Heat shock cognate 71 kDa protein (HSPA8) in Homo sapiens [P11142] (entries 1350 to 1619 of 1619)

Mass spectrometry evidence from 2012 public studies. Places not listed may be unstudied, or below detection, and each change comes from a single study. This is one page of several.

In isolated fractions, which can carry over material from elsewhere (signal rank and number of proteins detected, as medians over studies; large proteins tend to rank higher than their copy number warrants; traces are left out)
* MM.1S cells, cell surface | rank 130 of 2900 (1 study)
* SK-BR-3 cells, membranes | rank 120 of 2500 (1 study)
* urine, extracellular vesicles | rank 79 of 1100 (11 studies, middle half 35 to 130)
* kidney tubulointerstitium, cellular fraction | rank 110 of 2000 (1 study)
* liver, microsomes | rank 150 of 3800 (1 study)
* bone marrow mesenchymal stem cells, culture medium | rank 67 of 760 (2 studies, 50 to 84)
* ASC52telo cells, extracellular vesicles | rank 150 of 3700 (1 study)
* melanoma cells, 60S ribosomal subunits | rank 35 of 200 (1 study)
* substantia nigra, neuromelanin granules | rank 110 of 1800 (1 study)
* aorta, heparin cation exchange peak | rank 110 of 1900 (1 study)
* N/TERT keratinocytes, cell surface | rank 130 of 2800 (1 study)
* liver, low-speed pellet | rank 150 of 3600 (1 study)
* skin, soluble ECM extract | rank 67 of 700 (1 study)
* ovary, extracellular matrix-enriched fraction | rank 38 of 220 (1 study)
* dermal fibroblasts, culture medium | rank 99 of 1500 (2 studies, 77 to 120)
* IMR-90 cells, culture medium | rank 43 of 270 (1 study)
* middle frontal gyrus, membranes | rank 110 of 1700 (1 study)
* HCT116 cells, mitochondria | rank 110 of 1900 (2 studies, 80 to 150)
* prefrontal cortex, small extracellular vesicles | rank 60 of 510 (1 study)
* platelets, extracellular vesicles | rank 64 of 570 (2 studies, 31 to 96)
* adipocytes, culture medium | rank 110 of 1600 (1 study)
* placenta, culture medium | rank 51 of 360 (1 study)
* fibroblasts, culture medium | rank 60 of 510 (2 studies, 7 to 110)
* salivary pellicle, pellicle | rank 57 of 450 (1 study)
* hippocampus, extracellular vesicles | rank 80 of 870 (1 study)
* brain tumor, extracellular matrix | rank 51 of 340 (1 study)
* B cells, cell surface (Homo sapiens with Human gammaherpesvirus 4) | rank 57 of 410 (1 study)
* lung fibroblasts, extracellular matrix | rank 82 of 850 (1 study)
* HEK293F cells, microsomes | rank 170 of 3500 (1 study)
* dermal fibroblasts, extracellular matrix | rank 110 of 1400 (1 study)
* K562 cells, mitochondria soluble fraction | rank 130 of 2200 (1 study)
* hippocampus, RIPA buffer extract | rank 180 of 4200 (1 study)
* HEK293T cells, mitochondria | rank 150 of 2800 (3 studies, 68 to 160)
* primary hepatocytes, culture medium | rank 86 of 870 (1 study)
* lung, soluble fraction | rank 140 of 2300 (1 study)
* mammary epithelial cells, ribosomes | rank 88 of 880 (1 study)
* kidney tubulointerstitium, extracellular matrix-enriched fraction | rank 120 of 1500 (1 study)
* CD138+ myeloma plasma cells, cell surface | rank 69 of 510 (1 study)
* endothelial cell-pericyte junctions, cell-cell junctions | rank 77 of 630 (1 study)
* Huh7 cells, polysomes (Homo sapiens with Zika virus) | rank 95 of 960 (1 study)
* Huh7 cells, polysomes (Homo sapiens with Dengue virus) | rank 92 of 880 (1 study)
* cingulate gyrus, sarkosyl-insoluble fraction | rank 100 of 1100 (1 study)
* aorta, anion exchange late peak | rank 110 of 1200 (1 study)
* Huh7 cells, polysomes (Homo sapiens with Poliovirus) | rank 100 of 990 (1 study)
* ARPE-19 cells, early endosomes | rank 160 of 2600 (1 study)
* Huh7 cells, polysomes | rank 100 of 990 (1 study)
* HepG2 cells, mitochondria | rank 130 of 1700 (1 study)
* saliva, extracellular vesicles | rank 83 of 660 (3 studies, 74 to 150)
* HEK293T cells, mitoribosomes | rank 78 of 580 (1 study)
* U251 cells, culture medium | rank 46 of 200 (1 study)
* omentum, extracellular matrix | rank 88 of 730 (1 study)
* HEK293T cells, SDS-insoluble fraction | rank 54 of 280 (1 study)
* MDA-MB-231 cells, cell surface | rank 70 of 450 (1 study)
* dermis, salt-extractable matrix | rank 84 of 640 (1 study)
* B cells, cell surface | rank 65 of 380 (1 study)
* blood plasma, extracellular vesicles (Mus musculus with Homo sapiens with Plasmodium vivax) | rank 53 of 250 (1 study)
* adipose-derived mesenchymal stromal cells, culture medium | rank 100 of 870 (4 studies, 77 to 130)
* ARPE-19 cells, late endosomes | rank 170 of 2400 (1 study)
* endometrial tumor, extracellular vesicles | rank 100 of 900 (1 study)
* prefrontal cortex, extracellular matrix | rank 64 of 350 (1 study)
* aorta, whole extract | rank 120 of 1200 (1 study)
* brain microvessels, microvessels | rank 140 of 1600 (1 study)
* leukocyte- and platelet-rich fibrin, culture medium | rank 100 of 900 (1 study)
* mesenchymal progenitors, culture medium | rank 48 of 190 (1 study)
* mesenchymal stem cells, culture medium | rank 110 of 950 (1 study)
* T128 cells, cell surface | rank 190 of 2800 (1 study)
* stem cells from human exfoliated deciduous teeth, culture medium | rank 160 of 2100 (1 study)
* HaCaT cells, cell surface | rank 120 of 1100 (1 study)
* placenta, extracellular matrix | rank 120 of 1100 (1 study)
* HPDE6-C7 cells, cell-derived extracellular matrix | rank 88 of 570 (1 study)
* CD4+ T cells, cell surface | rank 76 of 420 (1 study)
* bronchial epithelial cells, apical secretome | rank 84 of 500 (1 study)
* HEp3 xenograft tumor, extracellular matrix (Homo sapiens with Mus musculus) | rank 52 of 180 (1 study)
* neutrophils, neutrophil extracellular traps | rank 97 of 640 (1 study)
* hBMSC-TERT cells, culture medium | rank 52 of 180 (1 study)
* bone marrow mesenchymal stromal cells, culture medium | rank 130 of 1100 (2 studies, 57 to 210)
* T24 cells, extracellular matrix | rank 120 of 880 (1 study)
* myeloma plasma cells, cell surface | rank 180 of 2000 (1 study)
* hippocampus, extracellular matrix | rank 90 of 500 (1 study)
* musculoskeletal amyloidoma, Congo red-positive regions | rank 65 of 260 (1 study)
* atherosclerotic plaque, culture medium | rank 88 of 470 (1 study)
* SHEP21N cells, membranes | rank 230 of 3200 (1 study)
* HEK293F cells, sucrose cushion pellet | rank 190 of 2000 (1 study)
* UM-UC-3 cells, extracellular matrix | rank 110 of 650 (1 study)
* aortic valve, core matrisome extract | rank 110 of 740 (1 study)
* aorta, anion exchange early peak | rank 140 of 1200 (1 study)
* kidney machine perfusate, depleted of abundant proteins | rank 100 of 600 (1 study)
* HEK293T cells, polyG inclusions | rank 97 of 520 (1 study)
* HEK293 cells, exported nanoparticle-condensate complexes | rank 220 of 2500 (1 study)
* bone marrow, extracellular vesicles | rank 130 of 950 (1 study)
* coronary artery endothelial cells, nucleus | rank 150 of 1200 (1 study)
* substantia nigra, synaptosomes | rank 140 of 1100 (1 study)
* blood plasma, extracellular vesicles | rank 140 of 910 (10 studies, middle half 100 to 180)
* HFFF-TERT fibroblasts, cell surface | rank 200 of 1900 (2 studies)
* HCT116 cells, nucleoli | rank 140 of 970 (1 study)
* fibroblasts, ribosomes | rank 92 of 400 (1 study)
* skin, amyloid fibril extract | rank 210 of 1900 (1 study)
* HEK293 cells, extracellular vesicles | rank 140 of 770 (1 study)
* skeletal muscle, mitochondria-enriched fraction | rank 160 of 1100 (1 study)
* THP-1 cells, cell surface | rank 120 of 540 (1 study)
* cerebellum, extracellular matrix | rank 100 of 390 (1 study)
* cerebrospinal fluid, extracellular vesicles | rank 150 of 880 (2 studies, 39 to 260)
* J82 cells, extracellular matrix | rank 110 of 430 (1 study)
* ascites, extracellular vesicles | rank 220 of 1600 (2 studies, 160 to 270)
* liver, S9 fraction | rank 160 of 850 (1 study)
* brain, extracellular matrix | rank 200 of 1200 (1 study)
* P493-6 cells, membranes | rank 300 of 2700 (1 study)
* wound fluid, peptide fraction (<30 kDa filtrate) | rank 170 of 840 (1 study)
* stromal vascular fraction, extracellular vesicles | rank 120 of 390 (1 study)
* subventricular zone, extracellular matrix | rank 160 of 700 (1 study)
* osteochondral explant culture medium, culture medium | rank 130 of 450 (1 study)
* lung, insoluble fraction | rank 230 of 1400 (1 study)
* lung scaffold, decellularized extracellular matrix | rank 140 of 480 (1 study)
* blood plasma, depleted of abundant proteins | rank 340 of 2200 (7 studies, 140 to 660)
* adipose-derived stem cells, culture medium | rank 200 of 700 (1 study)
* cerebrospinal fluid, bead-enriched fraction | rank 320 of 1500 (1 study)
* adipocytes, extracellular vesicles | rank 260 of 920 (1 study)
* pancreatic stellate cells, cell surface | rank 360 of 1800 (1 study)
* lung, extracellular vesicles | rank 370 of 1800 (1 study)
* frontal cortex, extracellular matrix | rank 270 of 900 (1 study)
* blood serum, depleted of abundant proteins | rank 320 of 1200 (1 study)
* cerebral cortex, sarkosyl-insoluble fraction | rank 400 of 1800 (1 study)

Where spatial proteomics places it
* cytosol | U2OS cells, NCI-H2009 cells, HEK293 cells, SGBS adipocytes, SGBS preadipocytes, THP-1 cells, HaCaT cells, CFBE41o- cells, A549 cells

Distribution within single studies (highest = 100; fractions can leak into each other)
* ALL-PO cells 100, TALL-104 cells 97, COG-LL-402h cells 97, COG-LL-355h cells 72, down to A3 cells 34
* fractions of trophectoderm stem cells: whole 100, extracellular vesicles 88, nanovesicles 30
* fractions of DiFi cells: extracellular vesicles 100, heavy extracellular vesicles 53, non-vesicular fraction 7
* fractions of HEK293T cells: REEP5-positive ER membrane vesicles 100, microsomes 49, whole 44

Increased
* PeS-9 (4 µM, 48 h) vs DMSO vehicle, in human 22Rv1 prostate cancer cells: 1.7× (n=3)
* EBV infection (2 days) vs uninfected, in primary B cells isolated from human peripheral blood and cultured: 1.9× (n=3)
* EBV infection (4 days) vs uninfected, in primary B cells isolated from human peripheral blood and cultured: 1.8× (n=3)
* EBV infection (7 days) vs uninfected, in primary B cells isolated from human peripheral blood and cultured: 1.5× (n=3)
* activated platelet-rich plasma vs platelet-poor plasma, in blood plasma fractions of elderly patients after depletion of abundant proteins: 95× (n=32)
* end of surgery vs before surgery, in serum of patients undergoing elective major surgery: 1.5× (n=20)
* SARS-CoV-2 infection (24 h) vs mock, in human Calu-3 cells: 1.4× (n=3)
* 0.1% blood spike-in vs no blood, in cerebrospinal fluid from human donors: 12× (n=4)
* 1% blood spike-in vs no blood, in cerebrospinal fluid from human donors: 45× (n=4)
* 96 h after BCR stimulation vs before stimulation, in primary chronic lymphocytic leukemia B cells from peripheral blood of patients, cultured ex vivo: 1.6× (n=6)
* covalent PIN1 inhibitor CL41 vs DMSO, in cultured human cells: 1.4× (n=2)
* toxic epidermal necrolysis vs healthy skin, in pan-cytokeratin-positive keratinocytes laser-microdissected from FFPE skin biopsies of people: 1.7× (n=5)
* GFP-nb-killswitch vs GFP-nb alone, in nucleoli isolated from GFP-NPM1 knock-in human HCT-116 cells expressing GFP nanobody: 2.6× (n=4)
* MG132 vs DMSO in complete medium, in human HEK293T cells: 1.7× (n=4)
* LYSET knockout vs wild type, in lysosomes purified from human HEK293T cells: 2.2× (n=3)
* monkeypox virus infection (24 h) vs mock infection (24 h), in human HFF-1 foreskin fibroblast cells: 1.6× (n=5)
* poliovirus (4 h) vs mock, in polysomes isolated from human Huh7 cells: 1.8× (n=3)
* DMAG-17 (3 days) vs untreated, in proliferative early-passage human IMR90 lung fibroblasts: 2× (n=3)
* lesional vs non-lesional skin of psoriasis patients, in laser-microdissected inner epidermis (excluding stratum corneum) of human skin biopsies: 1.6× (n=8)
* lesional psoriasis skin vs healthy control skin, in laser-microdissected inner epidermis (excluding stratum corneum) of human skin biopsies: 1.7× (n=8)
* ATP6V1E1 knockdown vs non-targeting control, in lysosomes isolated by Lyso-IP from human K562 CRISPRi cells (total lysosomal extract): 1.4× (n=3)
* lung adenocarcinoma vs matched adjacent normal lung, in surgically resected lung tissue from lung adenocarcinoma patients: 1.6× (n=22)
* M1 macrophages vs monocytes, in monocyte-derived myeloid cells from healthy human blood donors vs monocytes from healthy human blood donors: 1.7× (n=3)
* M2 macrophages vs monocytes, in monocyte-derived myeloid cells from healthy human blood donors vs monocytes from healthy human blood donors: 1.6× (n=3)
* CPYPP (10 µM, 24 h) vs untreated, in human MDA-MB-435 cells: 2.7× (n=2)
* PAR2 agonist AC 264613 (100 µM, 3 h) vs untreated, in neutrophil extracellular traps released by human blood neutrophils: 4.3× (n=3)
* 3 nM carfilzomib (16 h) vs DMSO, in human OPM2 multiple myeloma cells: 1.6× (n=3)
* 12 h after enzymatic dissociation vs undissociated monolayer, in human induced pluripotent stem cell-derived retinal pigment epithelium monolayers: 1.5× (n=3)
* 48 h after enzymatic dissociation vs undissociated monolayer, in human induced pluripotent stem cell-derived retinal pigment epithelium monolayers: 1.4× (n=3)
* TNF plus cycloheximide (24 h) vs before treatment, in culture supernatant of human THP-1 cells: 1.5× (n=4)
* H2O2 (60 min) vs untreated, in chromatin fraction of human U2OS cells: 1.6× (n=4)

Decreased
* 6 Gy irradiation (48 h) vs untreated, in PBRM1 knockout cells, in human 1BR3-hTERT immortalized fibroblasts: 1.3× (n=2)
* gemcitabine (20 nM, 24 h) vs untreated, in human A375 melanoma cells: 1.6× (n=3)
* gefitinib (48 h) vs untreated, both with control siRNA, in human A431 epidermoid carcinoma cells: 1.3× (n=3)
* 4 months after COVID-19 vs acute phase, in serum from human adults depleted of abundant proteins: 1.6× (n=16)
* ulipristal acetate (12 weeks) vs before treatment, in laser-capture microdissected lobular epithelium and peri-lobular stroma from breast tissue of premenopausal women: 1.6× (n=4)
* embryoid body differentiation vs undifferentiated stem cells, in embryoid bodies differentiated from human H9 embryonic stem cells vs human H9 embryonic stem cells: 1.4× (n=3)
* embryoid body differentiation vs undifferentiated stem cells, in embryoid bodies differentiated from human HS980 embryonic stem cells vs human HS980 embryonic stem cells: 1.4× (n=3)
* gefitinib-resistant HCC827/GR vs parental HCC827, in human HCC827 lung adenocarcinoma cells: 1.7× (n=3)
* 14 days on 2D polystyrene vs day 0, in CD34-positive hematopoietic stem cells from mobilized peripheral blood of healthy donors, expanded in vitro: 1.7× (n=4)
* 14 days on 3D PDMS scaffolds vs day 0, in CD34-positive hematopoietic stem cells from mobilized peripheral blood of healthy donors, expanded in vitro: 1.9× (n=4)
* induced hepatocytes vs iPSCs, both control, in induced hepatocytes differentiated from human iPSCs in culture vs human induced pluripotent stem cells: 1.6× (n=5)
* Ngn2-induced neurons (18 days) vs hiPSCs, in human hiPSC-derived Ngn2-induced neurons vs human hiPSCs: 1.6× (n=2)
* day 4 vs day 0 of neuronal differentiation, in H9 human embryonic stem cells differentiating into induced neurons by NGN2 induction: 1.5× (n=2)
* day 6 vs day 0 of neuronal differentiation, in H9 human embryonic stem cells differentiating into induced neurons by NGN2 induction: 1.7× (n=2)
* day 10 vs day 0 of neuronal differentiation, in H9 human embryonic stem cells differentiating into induced neurons by NGN2 induction: 1.4× (n=2)
* day 12 vs day 0 of neuronal differentiation, in H9 human embryonic stem cells differentiating into induced neurons by NGN2 induction: 1.4× (n=2)
* day 60 vs day 5 of maturation, cTnC D65A mutant, in human iPSC-derived cardiomyocytes: 1.6× (n=3)
* day 17 of differentiation vs day 0, in human induced pluripotent stem cells differentiated into keratinocytes in culture: 1.7× (n=5)
* day 5 vs day 0 of doxycycline-induced NGN3 differentiation, in human NGN3-inducible iPSC-derived neurons (NGN3m line) differentiated in culture: 2× (n=3)
* day 5 vs day 3 of doxycycline-induced NGN3 differentiation, in human NGN3-inducible iPSC-derived neurons (NGN3m line) differentiated in culture: 1.8× (n=3)
* day 7 of differentiation vs day 0 iPSCs, in human Ff-I01 iPSCs differentiated into hepatocyte-like cells in 2D culture: 1.4× (n=3)
* day 9 of differentiation vs day 0 iPSCs, in human Ff-I01 iPSCs differentiated into hepatocyte-like cells in 2D culture: 1.4× (n=3)
* day 11 of differentiation vs day 0 iPSCs, in human Ff-I01 iPSCs differentiated into hepatocyte-like cells in 2D culture: 1.4× (n=3)
* day 13 of differentiation vs day 0 iPSCs, in human Ff-I01 iPSCs differentiated into hepatocyte-like cells in 2D culture: 1.6× (n=3); this study has 2 more such comparisons
* PMA vs untreated, in SNORD127-inactivated cells, in human K562 cells with SNORD127 gene inactivated: 1.7× (n=3)
* differentiation day 1 (24 h) vs proliferating myoblasts (day -1), in immortalized human KM155C25 skeletal muscle satellite cells: 1.5× (n=3)
* differentiation day 3 (72 h) vs proliferating myoblasts (day -1), in immortalized human KM155C25 skeletal muscle satellite cells: 1.7× (n=3)
* differentiation day 4 (96 h) vs proliferating myoblasts (day -1), in immortalized human KM155C25 skeletal muscle satellite cells: 1.9× (n=3)
* RUNX1 depletion vs control, in RNA-crosslinked protein interphase (OOPS) from human KU812 cells: 1.6× (n=3)
* day 15 of differentiation vs day 0, wild type, in human LUHMES cells differentiated towards neurons in culture: 1.6× (n=3)
* palbociclib (7 days) vs DMSO, in serum-containing medium, in human MDA-MB-231 breast cancer cells: 1.6× (n=2)
* formalin-fixed paraffin-embedded vs fresh frozen preservation, in WHO grade I meningioma tumour tissue from patients: 4× (n=8)
* 100 nM crenolanib vs DMSO control, in extracellular vesicles secreted by human MOLM-14 acute myeloid leukemia cells: 1.4× (n=3)
* 10 nM crenolanib plus 50 nM HPI-1 vs DMSO control, in extracellular vesicles secreted by human MOLM-14 acute myeloid leukemia cells: 1.3× (n=3)
* 500 nM brequinar (7 days) vs DMSO, in human PaTu-8902 pancreatic cancer cells: 1.5× (n=3)
* 5 uM brequinar (7 days) vs DMSO, in human PaTu-8902 pancreatic cancer cells: 1.5× (n=3)
* blood frozen at -80 °C for 21 days vs fresh, ghosts, in hemoglobin-depleted erythrocyte ghosts from human donor blood: 4.2× (n=3)
* blood frozen at -80 °C for 21 days vs fresh, extruded vesicles, in erythrocyte membrane vesicles extruded from ghosts of human donor erythrocytes: 8.2× (n=3)
* blood frozen at -80 °C for 21 days vs fresh, ultracentrifuged vesicles, in erythrocyte membrane vesicles from human donor erythrocytes, purified by ultracentrifugation on a citrate cushion: 3.6× (n=3)
* day 3 vs day 0 of neuronal induction, 2D culture, in human ReNcell neural stem cells differentiated into neurons: 1.5× (n=2)
* day 8 vs day 0 of neuronal induction, 2D culture, in human ReNcell neural stem cells differentiated into neurons: 1.3× (n=2)
* retinoic acid in 10% FBS for 6 days vs undifferentiated, in human SH-SY5Y neuroblastoma cells: 1.5× (n=3)
* retinoic acid then retinoic acid plus TPA in 10% FBS for 6 days vs undifferentiated, in human SH-SY5Y neuroblastoma cells: 1.7× (n=3)
* retinoic acid in 3% FBS for 6 days vs undifferentiated, in human SH-SY5Y neuroblastoma cells: 1.6× (n=3)
* retinoic acid then retinoic acid plus TPA in 3% FBS for 6 days vs undifferentiated, in human SH-SY5Y neuroblastoma cells: 1.5× (n=3)
* differentiation for 10 days vs undifferentiated, wild type, in human SH-SY5Y neuroblastoma cells: 1.6× (n=3)
* SW620 vs SW480 cells, in human SW620 colorectal adenocarcinoma cells vs human SW480 colorectal adenocarcinoma cells: 1.5× (n=3)
* DON vs untreated, in human U1 promonocytic cells latently infected with HIV-1: 1.4× (n=3)
* DON plus prostratin vs untreated, in human U1 promonocytic cells latently infected with HIV-1: 1.4× (n=3)
* DON vs untreated, in human U937 promonocytic cells: 1.4× (n=3)
* DON plus prostratin vs untreated, in human U937 promonocytic cells: 1.4× (n=3)

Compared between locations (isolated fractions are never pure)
* adipocyte-fraction EVs vs stromal vascular fraction EVs, in Homo sapiens extracellular vesicles: 1.6× lower (n=11)
* primary adipocytes vs stromal vascular fraction, in Homo sapiens: 1.6× higher (n=7)
* EV-rich SEC fraction vs bulk protein SEC fraction, in Homo sapiens ascites: 3.6× higher (n=12)
* density fraction 4 (endo-lysosomal-enriched EVs) vs fraction 1 (plasma membrane-enriched EVs), in extracellular vesicles isolated by density gradient from postmortem brain tissue of individuals with Alzheimer's disease: 1.8× lower (n=8)
* density fraction 7 (mitochondria-enriched EVs) vs fraction 4 (endo-lysosomal-enriched EVs), in extracellular vesicles isolated by density gradient from postmortem brain tissue of individuals with Alzheimer's disease: 2× lower (n=8)
* density fraction 8 vs fraction 1, in extracellular vesicles isolated by density gradient from postmortem brain tissue of individuals with Alzheimer's disease: 2.7× lower (n=5)
* nucleus vs cytosol, resting cells, in Homo sapiens CD4+ T cells: 1.8× lower (n=3)
* isolated cerebral vessels vs bulk cortical tissue, in cortical brain tissue of healthy adult humans: 5.7× lower (n=4)
* extracellular vesicles vs input CSF, in Homo sapiens cerebrospinal fluid: 5.1× higher (n=2, technical repeats)
* supermeres vs extracellular vesicle pellet, 2D culture, in conditioned medium of human DiFi colorectal cancer cells: 2× higher (n=3)
* supermeres vs extracellular vesicle pellet, 3D culture, in conditioned medium of human DiFi colorectal cancer cells: 2.3× higher (n=3)
* non-vesicular fraction vs small EVs, in conditioned medium of human DiFi colorectal cancer cells grown in a 3D hollow-fiber bioreactor: 26× lower (n=4)
* fibroblasts vs iPSCs, in Homo sapiens: 1.6× lower (n=3)
* foreskin fibroblasts vs HS980 embryonic stem cells, in Homo sapiens: 1.3× lower (n=3)
* hiPS cells vs HEK293 cells, both carrying inducible KRAB-dCas9, in Homo sapiens: 1.8× higher (n=3)
* MDA-MB-231 exosomes vs MCF7 exosomes, in Homo sapiens extracellular vesicles: 1.9× higher (n=4)
* PC3 vs 22RV1 cells, both vehicle controls in full medium, in Homo sapiens: 1.9× higher (n=2)
* red blood cells vs dermal interstitial fluid, in Homo sapiens: 5.1× higher (n=5)
* RKO cells vs iPSCs, in Homo sapiens: 1.4× lower (n=3)
* small extracellular vesicles vs cell lysate, in human SW620 colorectal cancer cells: 1.7× lower (n=3)
* large extracellular vesicles vs cell lysate, in human SW620 colorectal cancer cells: 1.6× lower (n=3)
* small membrane-bound remnants vs cell lysate, in human SW620 colorectal cancer cells: 1.6× lower (n=3)
* synovial fluid vs blood plasma, in Homo sapiens: 2.7× higher (n=9)
* extruded nanovesicles vs whole cell lysate, in Homo sapiens trophectoderm stem cells: 3.4× lower (n=5)
* purified myelin vs white matter homogenate, in Homo sapiens white matter: 2.2× lower (n=2)

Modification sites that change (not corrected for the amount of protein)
* K126 ubiquitylation (GlyGly on lysine) (P11142): atrial fibrillation vs sinus rhythm, in left atrial appendage tissue of patients undergoing cardiac valve surgery: 1.8× higher (n=3)
* K126 GlyGly(K) remnant of ubiquitin and ISG15 conjugation (P11142): ISG15 knockdown vs control, in lipid droplets isolated from oleic acid-treated, Mycobacterium tuberculosis-infected human THP-1 macrophages: 2× lower (n=3)
* K128 ubiquitylation (GlyGly on lysine) (P11142): atrial fibrillation vs sinus rhythm, in left atrial appendage tissue of patients undergoing cardiac valve surgery: 2× higher (n=3)
* K159 GlyGly(K) remnant of ubiquitin and ISG15 conjugation (P11142): ISG15 knockdown vs control, in lipid droplets isolated from oleic acid-treated, Mycobacterium tuberculosis-infected human THP-1 macrophages: 3.1× lower (n=3)
* K187 acetylation (P11142): HDAC3 knockout with catalytically inactive HDAC3 vs wild type, in human HAP1 cells: 1.4× lower (n=3)
* K3 ubiquitination (GlyGly-Lys) (P11142): SARS-CoV-2 infection (24 h) vs mock, in human A549-ACE2 cells: 2.4× higher (n=4)
* K3 ubiquitylation (GlyGly on lysine) (P11142): atrial fibrillation vs sinus rhythm, in left atrial appendage tissue of patients undergoing cardiac valve surgery: 1.6× higher (n=3)
* K319 ubiquitylation (GlyGly on lysine) (P11142): atrial fibrillation vs sinus rhythm, in left atrial appendage tissue of patients undergoing cardiac valve surgery: 2× higher (n=3)
* K500 acetylation (P11142): HDAC3 knockout with catalytically inactive HDAC3 vs wild type, in human HAP1 cells: 1.4× lower (n=3)
* K531 acetylation (P11142): HDAC3 knockout with catalytically inactive HDAC3 vs wild type, in human HAP1 cells: 1.4× lower (n=3)
* K539 ubiquitylation (GlyGly on lysine) (P11142): atrial fibrillation vs sinus rhythm, in left atrial appendage tissue of patients undergoing cardiac valve surgery: 1.9× higher (n=3)
* K56 ubiquitylation (GlyGly on lysine) (P11142): atrial fibrillation vs sinus rhythm, in left atrial appendage tissue of patients undergoing cardiac valve surgery: 3× higher (n=3)
* K56 GlyGly(K) remnant of ubiquitin and ISG15 conjugation (P11142): ISG15 knockdown vs control, in lipid droplets isolated from oleic acid-treated, Mycobacterium tuberculosis-infected human THP-1 macrophages: 3.1× lower (n=3)
* K597 ubiquitylation (GlyGly on lysine) (P11142): atrial fibrillation vs sinus rhythm, in left atrial appendage tissue of patients undergoing cardiac valve surgery: 1.6× higher (n=3)
* K71 ubiquitination (GlyGly-Lys) (P11142): SARS-CoV-2 infection (24 h) vs mock, in human A549-ACE2 cells: 1.9× higher (n=4)
* K71 acetylation (P11142): HDAC3 knockout with catalytically inactive HDAC3 vs wild type, in human HAP1 cells: 1.5× lower (n=3)
* K71 ubiquitylation (GlyGly on lysine) (P11142): atrial fibrillation vs sinus rhythm, in left atrial appendage tissue of patients undergoing cardiac valve surgery: 2.8× higher (n=3)
* K71 GlyGly(K) remnant of ubiquitin and ISG15 conjugation (P11142): ISG15 knockdown vs control, in lipid droplets isolated from oleic acid-treated, Mycobacterium tuberculosis-infected human THP-1 macrophages: 6× lower (n=3)
* S2 phosphorylation (P11142): DYRK1A(WT)-SFB overexpression vs parental, in human RPE-1 retinal pigment epithelial cells: 1.6× lower (n=4)
* S254 phosphorylation (P11142): CT45 siRNA vs control siRNA, untreated, in human 59M ovarian cancer cells: 2× lower (n=4)
* S254 phosphorylation (P11142): CT45 siRNA vs control siRNA, carboplatin, in human 59M ovarian cancer cells: 17× lower (n=4)
* S254 phosphorylation (P11142): activation for 15 min vs unstimulated, in human Jurkat T cells: 1.8× lower (n=3)
* S254 phosphorylation (P11142): cisplatin for 24 h vs untreated, V5 control cells, in human OVCAR5 ovarian cancer cells: 77× lower (n=4)
* S254 phosphorylation (P11142): okadaic acid vs untreated, in human retinal pigment epithelial cells: 1.4× lower (n=3)
* S362 phosphorylation (P11142): cisplatin for 24 h vs untreated, V5 control cells, in human OVCAR5 ovarian cancer cells: 2.1× lower (n=4)
* S362 phosphorylation (P11142): cisplatin for 24 h vs untreated, V5-CT45 cells, in human OVCAR5 ovarian cancer cells: 3.1× lower (n=4)
* S511 phosphorylation (P11142): activation for 15 min vs unstimulated, in human Jurkat T cells: 2.4× higher (n=3)
* S511 phosphorylation (P11142): DYRK1B-SFB overexpression (doxycycline, 36 h) vs DYRK1B control line, in human RPE1 epithelial cells: 1.4× lower (n=2)
* S633 phosphorylation (P11142): CRP-XL (10 µg/ml, 5 min) vs resting, in washed blood platelets from healthy adult volunteers: 2.7× higher (n=5)
* T66 phosphorylation (P11142): 10% serum (10 min) vs untreated, in human cardiac myocytes (HCM) in culture: 5.7× higher (n=4)
* Y115 phosphorylation (P11142): 10% serum (10 min) vs untreated, in human DLD-1 cells: 31× higher (n=4)
* Y149 phosphotyrosine (P11142): ETC-159 (56 h) vs vehicle, in orthotopic xenograft tumours of human HPAF-II pancreatic cancer cells in NSG mice: quantified only in vehicle (n=5)
* Y15 tyrosine phosphorylation (P11142): 3-IB-PP1 (120 min) vs DMSO, in human TMD8 B-cell lymphoma cells expressing analog-sensitive CSK-T266G: 1.8× lower (n=2)
* Y183 phosphotyrosine (P11142): ETC-159 (56 h) vs vehicle, in orthotopic xenograft tumours of human HPAF-II pancreatic cancer cells in NSG mice: quantified only in vehicle (n=5)
* Y41 phosphorylation (P11142): imatinib vs untreated in K562, in human K562 chronic myeloid leukemia cells and their imatinib-resistant derivative ImR: 2.5× lower (n=4)
* Y431 phosphorylation (P11142): 10% serum (10 min) vs untreated, in human ML-1 cells: 2.7× lower (n=4)